== Cavia porcellus ATP6V0D1 (V-type proton ATPase subunit) [H0VHZ4] ==

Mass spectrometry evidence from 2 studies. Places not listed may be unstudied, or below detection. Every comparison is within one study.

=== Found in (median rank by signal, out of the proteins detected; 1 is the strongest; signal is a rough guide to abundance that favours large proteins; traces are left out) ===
* retina [#830 of 6600 (1 study)]
* sclera [#1700 of 6100 (1 study)]
* choroid [#1800 of 6700 (1 study)]
* cochlea [#900 of 1300 (1 study)]